## Fdxacb1, Ferredoxin-fold anticodon-binding domain-containing protein 1 homolog in Mus musculus

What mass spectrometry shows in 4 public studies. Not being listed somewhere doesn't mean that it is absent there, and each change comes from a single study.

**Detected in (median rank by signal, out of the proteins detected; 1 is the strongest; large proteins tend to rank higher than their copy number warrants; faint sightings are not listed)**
- MH22a cells | #4200 of 6300 (1 study)
- spermatogonia | #4900 of 7300 (1 study)

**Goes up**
- membrane fraction of bone marrow cells from INR leukemic mice co-cultured with bone marrow endothelial cells; Compound 27 Elovl1 inhibitor (7 days) vs vehicle: 1.6-fold (n=3)

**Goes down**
- splenic follicular B cells from mice, sorted and activated in culture with anti-IgM and IL-4 for 24 h; Myc knockout vs control: 2-fold (n=3)